# ZEAMMB73_Zm00001d034022 (Tubulin beta chain) in Zea mays

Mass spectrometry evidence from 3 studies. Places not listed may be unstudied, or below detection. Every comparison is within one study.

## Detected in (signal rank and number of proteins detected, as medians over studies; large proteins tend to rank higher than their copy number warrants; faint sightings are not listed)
• root (Zea mays with Herbaspirillum seropedicae)	rank 560 of 1000 (1 study)
• embryo	rank 1000 of 1700 (1 study)
• root	rank 1400 of 2200 (1 study)

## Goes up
• mature zygotic embryos of maize Tuxpeño VS-535 vs immature zygotic embryos of maize Tuxpeño VS-535 | mature embryo vs immature embryo | 1.9-fold (n=3)